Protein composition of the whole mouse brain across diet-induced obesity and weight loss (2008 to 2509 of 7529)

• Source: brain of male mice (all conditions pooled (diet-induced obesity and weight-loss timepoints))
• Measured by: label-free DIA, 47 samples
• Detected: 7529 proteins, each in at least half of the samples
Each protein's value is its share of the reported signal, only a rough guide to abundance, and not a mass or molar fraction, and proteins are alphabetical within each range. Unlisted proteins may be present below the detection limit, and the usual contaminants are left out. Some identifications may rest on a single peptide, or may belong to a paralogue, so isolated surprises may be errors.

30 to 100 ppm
• Aamdc Mth938 domain-containing protein
• Abcb8 Mitochondrial potassium channel ATP-binding subunit
• Abce1 ATP-binding cassette sub-family E member 1
• Abcf3 ATP-binding cassette sub-family F member 3
• Abhd13 Protein ABHD13
• Abhd14b Putative protein-lysine deacylase ABHD14B
• Abraxas2 BRISC complex subunit Abraxas 2
• Acad8 Isobutyryl-CoA dehydrogenase, mitochondrial
• Acads Short-chain specific acyl-CoA dehydrogenase, mitochondrial
• Acadvl Very long-chain specific acyl-CoA dehydrogenase, mitochondrial
• Acin1 Apoptotic chromatin condensation inducer in the nucleus
• Acsl1 Long-chain-fatty-acid--CoA ligase 1
• Acsl3 Fatty acid CoA ligase Acsl3
• Acsl5 Long-chain-fatty-acid--CoA ligase 5
• Actl6b Actin-like protein 6B
• Acy1 Aminoacylase-1
• Adam10 Disintegrin and metalloproteinase domain-containing protein 10
• Adam11 Disintegrin and metalloproteinase domain-containing protein 11
• Adcy9 Adenylate cyclase type 9
• Adgrl3 Adhesion G protein-coupled receptor L3
• Adprh ADP-ribosylhydrolase ARH1
• Adss1 Adenylosuccinate synthetase isozyme 1
• Agap2 Arf-GAP with GTPase, ANK repeat and PH domain-containing protein 2
• Ago2 Protein argonaute-2
• Agpat3 1-acyl-sn-glycerol-3-phosphate acyltransferase gamma
• Aimp2 Aminoacyl tRNA synthase complex-interacting multifunctional protein 2
• Aip AH receptor-interacting protein
• Ajm1 Apical junction component 1 homolog
• Akap7 A-kinase anchor protein 7 isoform alpha
• Akr1b7 Aldo-keto reductase family 1 member B7
• Akr1e2 1,5-anhydro-D-fructose reductase
• Aldh18a1 Delta-1-pyrroline-5-carboxylate synthase
• Anln Anillin
• Anxa11 Annexin A11
• Anxa3 Annexin A3
• Anxa4 Annexin A4
• Ap1s1 AP-1 complex subunit sigma-1A
• Ap3m2 AP-3 complex subunit mu-2
• Apba1 Amyloid-beta A4 precursor protein-binding family A member 1
• Apool MICOS complex subunit Mic27
• Araf Serine/threonine-protein kinase A-Raf
• Arfgap2 ADP-ribosylation factor GTPase-activating protein 2
• Arhgap44 Rho GTPase-activating protein 44
• Arhgef7 Rho guanine nucleotide exchange factor 7
• Arl2 ADP-ribosylation factor-like protein 2
• Arl6ip1 ADP-ribosylation factor-like protein 6-interacting protein 1
• Armc10 Armadillo repeat-containing protein 10
• Arpin Arpin
• Arsa Arylsulfatase A
• Arsb Arylsulfatase B
• Atg7 Ubiquitin-like modifier-activating enzyme ATG7
• Atl2 Atlastin-2
• Atp9a Probable phospholipid-transporting ATPase IIA
• Avl9 Late secretory pathway protein AVL9 homolog
• Bag6 Large proline-rich protein BAG6
• Bcas3 BCAS3 microtubule associated cell migration factor
• Bckdha 2-oxoisovalerate dehydrogenase subunit alpha, mitochondrial
• Bcr Breakpoint cluster region protein
• Bcs1l Mitochondrial chaperone BCS1
• Bles03 UPF0696 protein C11orf68 homolog
• Bloc1s1 Biogenesis of lysosome-related organelles complex 1 subunit 1
• Braf Serine/threonine-protein kinase B-raf
• Brinp1 BMP/retinoic acid-inducible neural-specific protein 1
• Brsk1 Serine/threonine-protein kinase BRSK1
• Bub3 Mitotic checkpoint protein BUB3
• Bzw1 eIF5-mimic protein 2
• C2cd2l Phospholipid transfer protein C2CD2L
• Cacna1e Voltage-dependent R-type calcium channel subunit alpha-1E
• Cacna2d3 Voltage-dependent calcium channel subunit alpha-2/delta-3
• Cacnb4 Voltage-dependent L-type calcium channel subunit beta-4
• Cacng2 Voltage-dependent calcium channel gamma-2 subunit
• Camkk1 Calcium/calmodulin-dependent protein kinase kinase 1
• Camkk2 Calcium/calmodulin-dependent protein kinase kinase 2
• Capns2 Calpain small subunit 2
• Carmil2 Capping protein, Arp2/3 and myosin-I linker protein 2
• Cars1 Cysteine--tRNA ligase, cytoplasmic
• Cavin1 Caveolae-associated protein 1
• Cbl E3 ubiquitin-protein ligase CBL
• Cbr2 Carbonyl reductase [NADPH] 2
• Ccdc177 Coiled-coil domain-containing protein 177
• Ccdc92 Coiled-coil domain-containing protein 92
• Ccsap Centriole, cilia and spindle-associated protein
• Cd82 CD82 antigen
• Cdc42bpb Serine/threonine-protein kinase MRCK beta
• Cdk14 Cyclin-dependent kinase 14
• Cdkn1b Cyclin-dependent kinase inhibitor 1B
• Cep170 Centrosomal protein of 170 kDa
• Cep170b Centrosomal protein of 170 kDa protein B
• Chl1 Neural cell adhesion molecule L1-like protein
• Chmp1a Charged multivesicular body protein 1a
• Chmp2a Charged multivesicular body protein 2a
• Chmp6 Charged multivesicular body protein 6
• Clint1 Clathrin interactor 1
• Clip1 CAP-Gly domain-containing linker protein 1
• Clmn Calmin
• Clstn1 Calsyntenin-1
• Cnih4 Protein cornichon homolog 4
• Cnksr2 Connector enhancer of kinase suppressor of ras 2
• Cnr1 Cannabinoid receptor 1
• Cntfr Ciliary neurotrophic factor receptor subunit alpha
• Coa3 Cytochrome c oxidase assembly factor 3 homolog, mitochondrial
• Col4a2 Collagen alpha-2(IV) chain
• Copg1 Coatomer subunit gamma-1
• Copg2 Coatomer subunit gamma-2
• Coro7 Coronin-7
• Cpm Carboxypeptidase M
• Cpne5 Copine-5
• Cpsf6 Cleavage and polyadenylation specificity factor subunit 6
• Crbn Protein cereblon
• Crip1 Cysteine-rich protein 1
• Cryl1 Lambda-crystallin homolog
• Csde1 Cold shock domain-containing protein E1
• Csmd1 CUB and sushi domain-containing protein 1
• Ctnnd1 Catenin delta-1
• Ctps2 CTP synthase 2
• Cttnbp2 Cortactin-binding protein 2
• Cul1 Cullin-1
• Cul2 Cullin-2
• Cuta Protein CutA
• Cyld Ubiquitin carboxyl-terminal hydrolase CYLD
• Cyp1b1 Cytochrome P450 1B1
• Cyp2d11 Cytochrome P450 2D11
• Cyth1 Cytohesin-1
• Dbt Lipoamide acyltransferase component of branched-chain alpha-keto acid dehydrogenase complex, mitochondrial
• Dcps m7GpppX diphosphatase
• Ddc Aromatic-L-amino-acid decarboxylase
• Ddx19a ATP-dependent RNA helicase DDX19A
• Dek Protein DEK
• Desi1 Desumoylating isopeptidase 1
• Dgkb Diacylglycerol kinase beta
• Dgkz Diacylglycerol kinase zeta
• Dguok Deoxyguanosine kinase, mitochondrial
• Dip2a Disco-interacting protein 2 homolog A
• Dlgap2 Disks large-associated protein 2
• Dlgap3 Disks large-associated protein 3
• Dlgap4 Disks large-associated protein 4
• Dmac2l ATP synthase subunit s, mitochondrial
• Dmd Dystrophin
• Doc2b Double C2-like domain-containing protein beta
• Dtna Dystrobrevin alpha
• Ebp 3-beta-hydroxysteroid-Delta(8),Delta(7)-isomerase
• Ech1 Delta(3,5)-Delta(2,4)-dienoyl-CoA isomerase, mitochondrial
• Ehd4 EH domain-containing protein 4
• Eif1 Eukaryotic translation initiation factor 1
• Eif1ax Eukaryotic translation initiation factor 1A, X-chromosomal
• Eif2s2 Eukaryotic translation initiation factor 2 subunit 2
• Eif3d Eukaryotic translation initiation factor 3 subunit D
• Eif3h Eukaryotic translation initiation factor 3 subunit H
• Eif3i Eukaryotic translation initiation factor 3 subunit I
• Eif3l Eukaryotic translation initiation factor 3 subunit L
• Eif4g1 Eukaryotic translation initiation factor 4 gamma 1
• Eif4g2 Eukaryotic translation initiation factor 4 gamma 2
• Eif4g3 Eukaryotic translation initiation factor 4 gamma 3
• Eif6 Eukaryotic translation initiation factor 6
• Eipr1 EARP and GARP complex-interacting protein 1
• Elp3 Elongator complex protein 3
• Emc2 ER membrane protein complex subunit 2
• Emd Emerin
• Enah Protein enabled homolog
• Epha4 Ephrin type-A receptor 4
• Ephx2 Bifunctional epoxide hydrolase 2
• Eprs1 Bifunctional glutamate/proline--tRNA ligase
• Erc2 ERC protein 2
• Ergic1 Endoplasmic reticulum-Golgi intermediate compartment protein 1
• Erp44 Endoplasmic reticulum resident protein 44
• Esyt1 Extended synaptotagmin-1
• Exoc1 Exocyst complex component 1
• Exoc3 Exocyst complex component 3
• Exoc8 Exocyst complex component 8
• Extl2 Exostosin-like 2
• Faah Fatty-acid amide hydrolase 1
• Fam169a Soluble lamin-associated protein of 75 kDa
• Fam177a1 Protein FAM177A1
• Fam210a Protein FAM210A
• Fam241b Protein FAM241B
• Fan1 Fanconi-associated nuclease 1
• Farsb Phenylalanine--tRNA ligase beta subunit
• Fbll1 RNA 2'-O-methyltransferase FBLL1
• Fbxo41 F-box only protein 41
• Fchsd2 F-BAR and double SH3 domains protein 2
• Fkbp1b Peptidyl-prolyl cis-trans isomerase FKBP1B
• Fkbp8 Peptidyl-prolyl cis-trans isomerase FKBP8
• Fmn1 Formin-1
• Fn3k Fructosamine-3-kinase
• Fsd1 Fibronectin type III and SPRY domain-containing protein 1
• Ftl1 Ferritin light chain 1
• Fundc2 FUN14 domain-containing protein 2
• Fxr2 RNA-binding protein FXR2
• Fxyd7 FXYD domain-containing ion transport regulator 7
• Gak Cyclin-G-associated kinase
• Galk1 Galactokinase
• Gbe1 1,4-alpha-glucan-branching enzyme
• Gcdh Glutaryl-CoA dehydrogenase, mitochondrial
• Gdpgp1 GDP-D-glucose phosphorylase 1
• Gfra2 GDNF family receptor alpha-2
• Ggps1 Geranylgeranyl pyrophosphate synthase
• Ghitm Growth hormone-inducible transmembrane protein
• Gmppb Mannose-1-phosphate guanylyltransferase catalytic subunit beta
• Gmpr GMP reductase 1
• Gnal Guanine nucleotide-binding protein G(olf) subunit alpha
• Gnb4 Guanine nucleotide-binding protein subunit beta-4
• Gnpda1 Glucosamine-6-phosphate deaminase 1
• Gnpda2 Glucosamine-6-phosphate deaminase 2
• Gpt Alanine aminotransferase 1
• Gpt2 Alanine aminotransferase 2
• Grin1 Glutamate receptor ionotropic, NMDA 1
• Grin2b Glutamate receptor ionotropic, NMDA 2B
• Gripap1 GRIP1-associated protein 1
• Grm2 Metabotropic glutamate receptor 2
• Grpel1 GrpE protein homolog 1, mitochondrial
• Gsta3 Glutathione S-transferase A3
• Gstk1 Glutathione S-transferase kappa 1
• Guk1 Guanylate kinase
• Hap1 Huntingtin-associated protein 1
• Hcfc1 Host cell factor 1
• Hdac11 Histone deacetylase 11
• Hdlbp Vigilin
• Helb DNA helicase B
• Hip1r Huntingtin-interacting protein 1-related protein
• Hmg20a High mobility group protein 20A
• Hmgb2 High mobility group protein B2
• Hmgcl Hydroxymethylglutaryl-CoA lyase, mitochondrial
• Hnmt Histamine N-methyltransferase
• Hnrnpf Heterogeneous nuclear ribonucleoprotein F
• Hnrnph2 Heterogeneous nuclear ribonucleoprotein H2
• Hook3 Protein Hook homolog 3
• Hsbp1 Heat shock factor-binding protein 1
• Hsd17b11 Estradiol 17-beta-dehydrogenase 11
• Hsdl2 Hydroxysteroid dehydrogenase-like protein 2
• Htra2 Serine protease HTRA2, mitochondrial
• Ide Insulin-degrading enzyme
• Impdh2 Inosine-5'-monophosphate dehydrogenase 2
• Inf2 Inverted formin-2
• Iqsec3 IQ motif and SEC7 domain-containing protein 3
• Irgq Immunity-related GTPase family Q protein
• Isca2 Iron-sulfur cluster assembly 2 homolog, mitochondrial
• Itgav Integrin alpha-V
• Itm2b Integral membrane protein 2B
• Itm2c Integral membrane protein 2C
• Kalrn Kalirin
• Kbtbd3 Kelch repeat and BTB domain-containing protein 3
• Kcna2 Potassium voltage-gated channel subfamily A member 2
• Kcnd2 A-type voltage-gated potassium channel KCND2
• Kcnip4 Kv channel-interacting protein 4
• Khdrbs3 KH domain-containing, RNA-binding, signal transduction-associated protein 3
• Kif14 Kinesin-like protein KIF14
• Kpna3 Importin subunit alpha-4
• Kpna6 Importin subunit alpha-7
• Kyat3 Kynurenine--oxoglutarate transaminase 3
• L2hgdh L-2-hydroxyglutarate dehydrogenase, mitochondrial
• Larp1 La-related protein 1
• Lrrc4b Leucine-rich repeat-containing protein 4B
• Lrrc8a Volume-regulated anion channel subunit LRRC8A
• Lsm4 U6 snRNA-associated Sm-like protein LSm4
• Luc7l2 Putative RNA-binding protein Luc7-like 2
• Lynx1 Ly-6/neurotoxin-like protein 1
• Lypla1 Acyl-protein thioesterase 1
• Lztfl1 Leucine zipper transcription factor-like protein 1
• Macrod1 ADP-ribose glycohydrolase MACROD1
• Magoh Protein mago nashi homolog
• Map2k6 Dual specificity mitogen-activated protein kinase kinase 6
• Marcksl1 MARCKS-related protein
• Mark1 Serine/threonine-protein kinase MARK1
• Mark2 Serine/threonine-protein kinase MARK2
• Mars1 Methionine--tRNA ligase, cytoplasmic
• Mblac2 Acyl-coenzyme A thioesterase MBLAC2
• Mccc1 Methylcrotonoyl-CoA carboxylase subunit alpha, mitochondrial
• Mcts1 Malignant T-cell-amplified sequence 1
• Me2 NAD-dependent malic enzyme, mitochondrial
• Micu3 Calcium uptake protein 3, mitochondrial
• Mien1 Migration and invasion enhancer 1
• Mipep Mitochondrial intermediate peptidase
• Mlec Malectin
• Mpst 3-mercaptopyruvate sulfurtransferase
• Mrrf Ribosome-recycling factor, mitochondrial
• Msi2 RNA-binding protein Musashi homolog 2
• Msra Mitochondrial peptide methionine sulfoxide reductase
• Mtcl1 Microtubule cross-linking factor 1
• Mtfr1l Mitochondrial fission regulator 1-like
• Mtmr1 Phosphatidylinositol-3-phosphate phosphatase MTMR1
• Mtnd5 NADH-ubiquinone oxidoreductase chain 5
• Mtor Serine/threonine-protein kinase mTOR
• Mtss2 Protein MTSS 2
• Myg1 MYG1 exonuclease
• Myh14 Myosin-14
• Myo1b Unconventional myosin-Ib
• Nadk2 NAD kinase 2, mitochondrial
• Nampt Nicotinamide phosphoribosyltransferase
• Nans N-acetylneuraminate-9-phosphate synthase
• Ncln BOS complex subunit NCLN
• Nectin1 Nectin-1
• Nf1 Neurofibromin
• Nfs1 Cysteine desulfurase
• Nid1 Nidogen-1
• Nid2 Nidogen-2
• Nipsnap3b Protein NipSnap homolog 3B
• Nit2 Omega-amidase NIT2
• Nln Neurolysin, mitochondrial
• Nos1 Nitric oxide synthase 1
• Nqo1 NAD(P)H dehydrogenase [quinone] 1
• Nrxn2 Neurexin-2
• Nt5c2 Cytosolic purine 5'-nucleotidase
• Ntrk2 BDNF/NT-3 growth factors receptor
• Ntrk3 NT-3 growth factor receptor
• Nubp2 Cytosolic Fe-S cluster assembly factor NUBP2
• Nucb1 Nucleobindin-1
• Nudt2 Bis(5'-nucleosyl)-tetraphosphatase [asymmetrical]
• Obp1a Odorant-binding protein 1a
• Ociad1 OCIA domain-containing protein 1
• Oga Protein O-GlcNAcase
• Ogfr Opioid growth factor receptor
• Osbp Oxysterol-binding protein 1
• Oxsr1 Serine/threonine-protein kinase OSR1
• P2ry12 P2Y purinoceptor 12
• Paip1 Polyadenylate-binding protein-interacting protein 1
• Pak3 Serine/threonine-protein kinase PAK 3
• Pam16 Mitochondrial import inner membrane translocase subunit TIM16
• Pank4 4'-phosphopantetheine phosphatase
• Pcbp3 Poly(rC)-binding protein 3
• Pcyox1l Prenylcysteine oxidase 1-like
• Pdcd10 Programmed cell death protein 10
• Pde6d Retinal rod rhodopsin-sensitive cGMP 3',5'-cyclic phosphodiesterase subunit delta
• Pdp1 [Pyruvate dehydrogenase [acetyl-transferring]]-phosphatase 1, mitochondrial
• Pef1 Peflin
• Pi4k2a Phosphatidylinositol 4-kinase type 2-alpha
• Pip4k2c Phosphatidylinositol 5-phosphate 4-kinase type-2 gamma
• Pitpnm2 Membrane-associated phosphatidylinositol transfer protein 2
• Pla2r1 Secretory phospholipase A2 receptor
• Plcg1 1-phosphatidylinositol 4,5-bisphosphate phosphodiesterase gamma-1
• Plcl1 Inactive phospholipase C-like protein 1
• Plxna4 Plexin-A4
• Pmm1 Phosphomannomutase 1
• Pmpca Mitochondrial-processing peptidase subunit alpha
• Ppil1 Peptidyl-prolyl cis-trans isomerase-like 1
• Ppp1r12a Protein phosphatase 1 regulatory subunit 12A
• Ppp1r1a Protein phosphatase 1 regulatory subunit 1A
• Preb Guanine nucleotide-exchange factor SEC12
• Prkar1b cAMP-dependent protein kinase type I-beta regulatory subunit
• Prmt5 Protein arginine N-methyltransferase 5
• Prodh Proline dehydrogenase 1, mitochondrial
• Prpf19 Pre-mRNA-processing factor 19
• Prph Peripherin
• Prpsap1 Phosphoribosyl pyrophosphate synthase-associated protein 1
• Prrc2a Protein PRRC2A
• Prrt3 Proline-rich transmembrane protein 3
• Prune1 Exopolyphosphatase PRUNE1
• Psd PH and SEC7 domain-containing protein 1
• Psmd8 26S proteasome non-ATPase regulatory subunit 8
• Ptdss1 Phosphatidylserine synthase 1
• Ptges3 Prostaglandin E synthase 3
• Ptk2 Focal adhesion kinase 1
• Ptpn5 Tyrosine-protein phosphatase non-receptor type 5
• Pycr2 Pyrroline-5-carboxylate reductase 2
• Pzp Pregnancy zone protein
• Q8C3W1 Uncharacterized protein C1orf198 homolog
• Q91V76 Ester hydrolase C11orf54 homolog
• Rab12 Ras-related protein Rab-12
• Rab22a Ras-related protein Rab-22A
• Rab23 Ras-related protein Rab-23
• Rab3gap1 Rab3 GTPase-activating protein catalytic subunit
• Rab4a Ras-related protein Rab-4A
• Rab8a Ras-related protein Rab-8A
• Rab9b Ras-related protein Rab-9B
• Rabep1 Rab GTPase-binding effector protein 1
• Rabgap1 Rab GTPase-activating protein 1
• Rad23a UV excision repair protein RAD23 homolog A
• Ralb Ras-related protein Ral-B
• Rangap1 Ran GTPase-activating protein 1
• Rars2 Probable arginine--tRNA ligase, mitochondrial
• Rasgrf1 Ras-specific guanine nucleotide-releasing factor 1
• Rbfox2 RNA binding protein fox-1 homolog 2
• Rbm39 RNA-binding protein 39
• Rbp1 Retinol-binding protein 1
• Rcc2 Protein RCC2
• Rdh11 Retinol dehydrogenase 11
• Rdh14 Retinol dehydrogenase 14
• Reep1 Receptor expression-enhancing protein 1
• Reep2 Receptor expression-enhancing protein 2
• Relch RAB11-binding protein RELCH
• Rgs20 Regulator of G-protein signaling 20
• Rgs7bp Regulator of G-protein signaling 7-binding protein
• Rmdn1 Regulator of microtubule dynamics protein 1
• Rnf14 E3 ubiquitin-protein ligase RNF14
• Rnf141 RING finger protein 141
• Rnmt mRNA cap guanine-N(7) methyltransferase
• Rnps1 RNA-binding protein with serine-rich domain 1
• Rpl34 Large ribosomal subunit protein eL34
• Rragc Ras-related GTP-binding protein C
• Rragd Ras-related GTP-binding protein D
• Rsu1 Ras suppressor protein 1
• S100a6 Protein S100-A6
• Sae1 SUMO-activating enzyme subunit 1
• Safb Scaffold attachment factor B1
• Sardh Sarcosine dehydrogenase, mitochondrial
• Sarnp SAP domain-containing ribonucleoprotein
• Scamp2 Secretory carrier-associated membrane protein 2
• Scarb2 Lysosome membrane protein 2
• Scfd1 Sec1 family domain-containing protein 1
• Scrn3 Secernin-3
• Selenom Selenoprotein M
• Serpinb1b Leukocyte elastase inhibitor B
• Sf3b1 Splicing factor 3B subunit 1
• Sgsm1 Small G protein signaling modulator 1
• Shank2 SH3 and multiple ankyrin repeat domains protein 2
• Shisa7 Protein shisa-7
• Shroom2 Protein Shroom2
• Skt Sickle tail protein
• Slc25a13 Electrogenic aspartate/glutamate antiporter SLC25A13, mitochondrial
• Slc25a20 Mitochondrial carnitine/acylcarnitine carrier protein
• Slc25a51 Mitochondrial nicotinamide adenine dinucleotide transporter SLC25A51
• Slc27a4 Long-chain fatty acid transport protein 4
• Slc2a13 Proton myo-inositol cotransporter
• Slc44a2 Choline transporter-like protein 2
• Slc9a1 Sodium/hydrogen exchanger 1
• Slk STE20-like serine/threonine-protein kinase
• Smc3 Structural maintenance of chromosomes protein 3
• Smchd1 Structural maintenance of chromosomes flexible hinge domain-containing protein 1
• Sms Spermine synthase
• Smurf1 E3 ubiquitin-protein ligase SMURF1
• Snrpa1 U2 small nuclear ribonucleoprotein A'
• Snrpc U1 small nuclear ribonucleoprotein C
• Snu13 NHP2-like protein 1
• Snx4 Sorting nexin-4
• Snx6 Sorting nexin-6
• Sorbs1 Sorbin and SH3 domain-containing protein 1
• Sort1 Sortilin
• Srgap2 SLIT-ROBO Rho GTPase-activating protein 2
• Srp9 Signal recognition particle 9 kDa protein
• Srrm2 Serine/arginine repetitive matrix protein 2
• Srsf10 Serine/arginine-rich splicing factor 10
• Ssr1 Translocon-associated protein subunit alpha
• Ssr4 Translocon-associated protein subunit delta
• Stim1 Stromal interaction molecule 1
• Stk32c Serine/threonine-protein kinase 32C
• Strip1 Striatin-interacting protein 1
• Strn4 Striatin-4
• Stum Protein stum homolog
• Stxbp3 Syntaxin-binding protein 3
• Surf4 Surfeit locus protein 4
• Sv2c Synaptic vesicle glycoprotein 2C
• Svip Small VCP/p97-interacting protein
• Synrg Synergin gamma
• Tars3 Threonine--tRNA ligase 2, cytoplasmic
• Tceal3 Transcription elongation factor A protein-like 3
• Tfrc Transferrin receptor protein 1
• Them6 Protein THEM6
• Thumpd1 THUMP domain-containing protein 1
• Tia1 Cytotoxic granule associated RNA binding protein TIA1
• Tigar Fructose-2,6-bisphosphatase TIGAR
• Timm44 Mitochondrial import inner membrane translocase subunit TIM44
• Tinagl1 Tubulointerstitial nephritis antigen-like
• Tiprl TIP41-like protein
• Tjp1 Tight junction protein 1
• Tjp2 Tight junction protein 2
• Tmem145 Transmembrane protein 145
• Tmem163 Transmembrane protein 163
• Tmem205 Transmembrane protein 205
• Tmem43 Transmembrane protein 43
• Tmsb4x Thymosin beta-4
• Tmx1 Thioredoxin-related transmembrane protein 1
• Tnpo2 Transportin-2
• Tom1 Target of Myb1 membrane trafficking protein
• Tpm2 Tropomyosin beta chain
• Traf3 TNF receptor-associated factor 3
• Trappc4 Trafficking protein particle complex subunit 4
• Triqk Triple QxxK/R motif-containing protein
• Trnt1 CCA tRNA nucleotidyltransferase 1, mitochondrial
• Tsg101 Tumor susceptibility gene 101 protein
• Tsnax Translin-associated protein X
• Ttc7b Tetratricopeptide repeat protein 7B
• Ttll12 Tubulin--tyrosine ligase-like protein 12
• Tubal3 Tubulin alpha chain-like 3
• Txnrd2 Thioredoxin reductase 2, mitochondrial
• U2af1 Splicing factor U2AF 35 kDa subunit
• U2surp U2 snRNP-associated SURP motif-containing protein
• Uap1l1 UDP-N-acetylhexosamine pyrophosphorylase-like protein 1
• Uba2 SUMO-activating enzyme subunit 2
• Uba3 NEDD8-activating enzyme E1 catalytic subunit
• Ube2d1 Ubiquitin-conjugating enzyme E2 D1
• Ubl3 Ubiquitin-like protein 3
• Ublcp1 Ubiquitin-like domain-containing CTD phosphatase 1
• Ubqln1 Ubiquilin-1
• Ubr4 E3 ubiquitin-protein ligase UBR4
• Uchl5 Ubiquitin carboxyl-terminal hydrolase isozyme L5
• Uggt1 UDP-glucose:glycoprotein glucosyltransferase 1
• Unc13a Protein unc-13 homolog A
• Uqcc1 Ubiquinol-cytochrome c reductase complex assembly factor 1
• Uqcc2 Ubiquinol-cytochrome c reductase complex assembly factor 2
• Usp7 Ubiquitin carboxyl-terminal hydrolase 7
• Vcpip1 Deubiquitinating protein VCPIP1
• Vgf Neurosecretory protein VGF
• Vps28 Vacuolar protein sorting-associated protein 28 homolog
• Vps4b Vacuolar protein sorting-associated protein 4B
• Vps52 Vacuolar protein sorting-associated protein 52 homolog
• Vps53 Vacuolar protein sorting-associated protein 53 homolog
• Vwa8 von Willebrand factor A domain-containing protein 8
• Wdfy1 WD repeat and FYVE domain-containing protein 1
• Wdr13 WD repeat-containing protein 13
• Wipf3 WAS/WASL-interacting protein family member 3
• Ylpm1 YLP motif-containing protein 1
• Zbtb3 Zinc finger and BTB domain-containing protein 3
• Zzef1 Zinc finger ZZ-type and EF-hand domain-containing protein 1